== Mus musculus Srsf4 – Serine/arginine-rich splicing factor 4 (entries 1 to 174 of 349) ==

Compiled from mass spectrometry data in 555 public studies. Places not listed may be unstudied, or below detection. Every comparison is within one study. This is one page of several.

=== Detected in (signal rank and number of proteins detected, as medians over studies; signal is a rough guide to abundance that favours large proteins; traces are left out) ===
- spinal cord macrophages | no. 140 of 8400 (1 study)
- marginal zone B cells | no. 130 of 4900 (1 study)
- splenic marginal zone B cells | no. 130 of 4900 (1 study)
- thymus | no. 300 of 7900 (2 studies, 190 to 410)
- dentate gyrus granule cell layer | no. 210 of 3700 (1 study)
- astrocytes | no. 320 of 6200 (1 study)
- induced regulatory T cells | no. 280 of 3800 (1 study)
- microglia | no. 390 of 6100 (8 studies, middle half 270 to 1300)
- hippocampal CA pyramidal cell layer | no. 320 of 3800 (1 study)
- forebrain excitatory neurons | no. 370 of 4700 (1 study)
- retina | no. 300 of 3000 (16 studies, middle half 200 to 490)
- hematopoietic progenitor cells | no. 520 of 6600 (1 study)
- preMegE bone marrow progenitors | no. 440 of 4200 (1 study)
- orthotopic ovarian tumor | no. 230 of 930 (1 study)
- inhibitory forebrain neurons | no. 470 of 3800 (1 study)
- T cells | no. 570 of 5100 (4 studies, 250 to 970)
- activated B cells | no. 740 of 7800 (2 studies, 560 to 920)
- rod photoreceptors | no. 280 of 1100 (1 study)
- preCFU-E bone marrow progenitors | no. 570 of 4400 (1 study)
- blood basophils | no. 520 of 3700 (1 study)
- spleen B cells | no. 680 of 5900 (2 studies, 580 to 780)
- RAW264.7 cells | no. 640 of 5100 (4 studies, 220 to 1300)
- neural retina | no. 750 of 6200 (2 studies, 440 to 1100)
- cytotoxic T cells | no. 770 of 6600 (5 studies, 580 to 3500)
- forebrain | no. 870 of 7600 (1 study)
- cone photoreceptors | no. 340 of 1100 (1 study)
- peritoneal exudate cells | no. 700 of 4700 (1 study)
- Y1 cells | no. 600 of 3400 (1 study)
- midbrain | no. 740 of 5100 (1 study)
- liver sinusoidal endothelial cells | no. 840 of 6500 (1 study)
- cultured microglia | no. 880 of 7000 (1 study)
- MutuDC cells | no. 850 of 6400 (1 study)
- mast cells | no. 890 of 6600 (1 study)
- γδT17 cells | no. 860 of 6100 (1 study)
- oocytes | no. 810 of 4800 (2 studies, 160 to 1500)
- BMA3.1A7 cells | no. 870 of 5500 (1 study)
- neural stem cells | no. 770 of 4000 (3 studies, 540 to 2000)
- ovary | no. 1000 of 6900 (2 studies, 140 to 1900)
- tibialis anterior muscle | no. 680 of 3000 (1 study)
- cortical neurons (Mus musculus with West Nile virus) | no. 870 of 4800 (1 study)
- ML-1 cells | no. 1100 of 7000 (1 study)
- splenic CD4+ T cells | no. 520 of 1700 (1 study)
- J774A.1 cells | no. 980 of 5900 (1 study)
- glomerulus | no. 910 of 5100 (4 studies, 67 to 1500)
- CD4+ T cells | no. 1000 of 6100 (9 studies, middle half 490 to 1500)
- leukemia stem cells | no. 1000 of 6100 (2 studies, 310 to 1700)
- colon (Mus musculus with Citrobacter rodentium) | no. 900 of 4700 (1 study)
- cortical GFP-negative cells | no. 820 of 3900 (2 studies, 630 to 1000)
- bone marrow-derived macrophages | no. 1100 of 6300 (6 studies, 410 to 3900)
- synovial fluid cells | no. 740 of 3100 (1 study)
- naive CD8+ T cells | no. 920 of 4700 (2 studies, 490 to 1400)
- sublingual gland | no. 840 of 3900 (1 study)
- circle of Willis | no. 860 of 4000 (1 study)
- hematopoietic stem cells | no. 530 of 1500 (3 studies, 430 to 550)
- embryonic cerebral cortex | no. 1100 of 6200 (2 studies, 330 to 1800)
- pancreatic cancer organoids | no. 970 of 5100 (1 study)
- granulosa cells | no. 780 of 3200 (1 study)
- B cells | no. 1100 of 6000 (3 studies, 220 to 1800)
- alveolar type 2 cells | no. 860 of 3700 (1 study)
- small cell lung cancer cells | no. 1100 of 5700 (1 study)
- Neuro-2a cells | no. 1200 of 6900 (3 studies, 400 to 2100)
- lung tumor | no. 950 of 4400 (1 study)
- pancreatic cancer cells | no. 1200 of 7100 (1 study)
- muscle-tendon junction | no. 860 of 3400 (1 study)
- large intestine | no. 1300 of 7300 (1 study)
- embryo head | no. 1300 of 7400 (1 study)
- abscess interface (Mus musculus with Staphylococcus aureus) | no. 710 of 2200 (1 study)
- muscle stem cells | no. 1200 of 5900 (2 studies, 180 to 2200)
- Hoxb8-FL cells | no. 800 of 2600 (1 study)
- primary neurons | no. 1500 of 9200 (1 study)
- CD8+ T cells | no. 1300 of 6500 (12 studies, middle half 570 to 1700)
- hippocampal graft (Homo sapiens with Mus musculus) | no. 1400 of 7600 (1 study)
- BV-2 cells | no. 1400 of 7100 (2 studies)
- kidney abscess (Mus musculus with Staphylococcus aureus) | no. 760 of 2100 (1 study)
- colon epithelium (Mus musculus with Citrobacter rodentium) | no. 1400 of 6300 (1 study)
- liver endothelial cells | no. 1100 of 4100 (1 study)
- aorta | no. 1000 of 3600 (3 studies, 970 to 2100)
- hepatocytes | no. 1200 of 5300 (4 studies, 860 to 1900)
- lung | no. 1400 of 6300 (13 studies, middle half 1200 to 1600)
- cerebellum | no. 1200 of 4500 (10 studies, middle half 910 to 1300)
- colon | no. 1400 of 6100 (6 studies, 400 to 3300)
- cardiac outflow tract | no. 1400 of 6200 (1 study)
- naive CD4+ T cells | no. 1100 of 3500 (2 studies, 660 to 1500)
- lung neutrophils | no. 1200 of 4000 (2 studies, 970 to 1400)
- blastocyst | no. 1300 of 5200 (2 studies, 570 to 2100)
- thalamus | no. 1800 of 8800 (1 study)
- RAW264.7 cells (Mus musculus with Streptococcus suis) | no. 1000 of 2800 (1 study)
- Th2 cells | no. 1700 of 7200 (2 studies, 820 to 2500)
- submandibular gland | no. 1200 of 3900 (1 study)
- spleen | no. 1700 of 7000 (10 studies, middle half 1000 to 1800)
- cortical neurons | no. 1500 of 5500 (7 studies, 440 to 2000)
- blood myeloid cells | no. 1500 of 6000 (1 study)
- peritoneal mast cells | no. 1400 of 4700 (1 study)
- NSC-34 cells | no. 1600 of 6300 (1 study)
- lymph node T cells | no. 1700 of 7000 (1 study)
- bone marrow monocytes | no. 1300 of 4100 (1 study)
- bEnd.3 cells | no. 1500 of 5300 (2 studies, 540 to 2400)
- macrophages | no. 1500 of 5500 (2 studies, 740 to 2300)
- intestine | no. 1800 of 7600 (3 studies, 1700 to 1900)
- tendon | no. 1100 of 3000 (2 studies, 900 to 1300)
- pluripotent stem cells | no. 1700 of 7000 (1 study)
- cortico-hippocampal neurons | no. 1300 of 4000 (1 study)
- cortical astrocytes | no. 1700 of 6500 (1 study)
- NIH-3T3 cells | no. 1600 of 5700 (5 studies, 950 to 2600)
- bone marrow pro/pre-B cells | no. 1400 of 4200 (1 study)
- natural killer cells | no. 1500 of 4600 (1 study)
- neocortex | no. 1600 of 5100 (1 study)
- bone marrow inflammatory monocytes | no. 1800 of 6700 (1 study)
- spinal cord neural stem cells | no. 1600 of 5400 (1 study)
- spermatocytes | no. 1900 of 7000 (1 study)
- kidney glomerulus | no. 2100 of 8800 (1 study)
- brain | no. 1700 of 5700 (32 studies, middle half 1300 to 2200)
- morula | no. 1500 of 4300 (2 studies, 720 to 2200)
- activated CD4+ T cells | no. 1600 of 4600 (2 studies, 1200 to 1900)
- gonadal adipose tissue | no. 1800 of 6400 (1 study)
- intestinal epithelial cells | no. 2000 of 7300 (1 study)
- tenocytes | no. 1800 of 6200 (1 study)
- spinal cord stem cell cultures | no. 1700 of 4900 (1 study)
- thoracic aorta | no. 2100 of 7900 (1 study)
- sciatic nerve | no. 1800 of 5500 (2 studies, 890 to 2600)
- pre-B cells | no. 1300 of 3000 (2 studies, 670 to 1900)
- neuroblastoma tumor | no. 2200 of 8200 (2 studies, 320 to 4100)
- subcutaneous white adipose tissue | no. 1900 of 6100 (3 studies, 1600 to 3700)
- immortalized bone marrow-derived macrophages | no. 1800 of 5400 (2 studies, 1500 to 2100)
- MEF cells | no. 1700 of 5100 (1 study)
- intestinal crypts | no. 1500 of 3800 (2 studies, 1100 to 2000)
- testis | no. 2000 of 6600 (6 studies, 160 to 3000)
- small intestine | no. 1900 of 6000 (2 studies, 750 to 3100)
- striatum | no. 1900 of 5700 (7 studies, 770 to 2300)
- round spermatids | no. 2000 of 6100 (2 studies, 1900 to 2100)
- kidney cortex | no. 1100 of 1800 (1 study)
- stomach | no. 2200 of 7700 (3 studies, 1800 to 3100)
- cortex | no. 1500 of 3400 (2 studies, 1300 to 1700)
- pancreas | no. 2200 of 7400 (2 studies, 940 to 3500)
- Paneth cells | no. 1700 of 4600 (1 study)
- MH22a cells | no. 2100 of 6300 (1 study)
- fibroblasts | no. 2100 of 6400 (2 studies, 1400 to 2700)
- prostate | no. 1400 of 3100 (2 studies, 900 to 2000)
- cardiomyocytes | no. 1900 of 5500 (1 study)
- diaphragm | no. 2000 of 6100 (1 study)
- glomerular endothelial cells | no. 1700 of 4000 (1 study)
- GT1-7 cells | no. 1700 of 4200 (1 study)
- embryo | no. 1900 of 5400 (2 studies, 1100 to 2800)
- pancreatic epithelial cells | no. 1900 of 5400 (1 study)
- LLC cells | no. 2000 of 5500 (1 study)
- IMG microglial cells | no. 2300 of 7700 (2 studies, 1600 to 3000)
- Paneth cells (Mus musculus with Salmonella enterica) | no. 1800 of 4600 (1 study)
- brain endothelial cells | no. 1700 of 4300 (5 studies, 1400 to 2800)
- kidney tubules | no. 2100 of 6100 (2 studies, 1700 to 2400)
- spermatogonia | no. 2100 of 5900 (2 studies, 1900 to 2200)
- spinal cord | no. 1600 of 3400 (4 studies, 910 to 3500)
- olfactory bulb | no. 1600 of 3600 (3 studies, 1200 to 1700)
- prefrontal cortex | no. 1900 of 5100 (3 studies, 1400 to 2700)
- cultured hippocampal neurons | no. 1800 of 4400 (1 study)
- B16-F10 cells | no. 2400 of 7400 (1 study)
- activated splenocytes | no. 2000 of 5000 (1 study)
- peritoneal macrophages | no. 2300 of 6800 (1 study)
- mIMCD-3 cells | no. 2000 of 5100 (2 studies, 1500 to 2500)
- N9 microglia | no. 2200 of 6300 (1 study)
- C2C12 myoblasts | no. 1200 of 1700 (1 study)
- visceral adipose tissue | no. 2200 of 6300 (2 studies, 990 to 3400)
- liver | no. 2000 of 5300 (62 studies, middle half 1300 to 2600)
- hepatoma cells | no. 2600 of 8600 (1 study)
- late 2-cell embryo | no. 2000 of 5200 (2 studies, 660 to 3400)
- heart left ventricle | no. 1900 of 4700 (2 studies, 990 to 2900)
- skeletal muscle | no. 1800 of 3800 (7 studies, 1200 to 2500)
- reticulocytes | no. 1400 of 2500 (1 study)
- blood progenitor cells | no. 2600 of 8300 (1 study)
- small intestine epithelium | no. 2000 of 4900 (1 study)
- splenic red pulp macrophages | no. 2300 of 6400 (1 study)
- lineage-negative bone marrow cells | no. 1800 of 4000 (1 study)
- C2C12 cells | no. 2400 of 7200 (1 study)
- CLU177 cells | no. 1800 of 4100 (1 study)
- cardiac endothelial cells | no. 1300 of 2100 (1 study)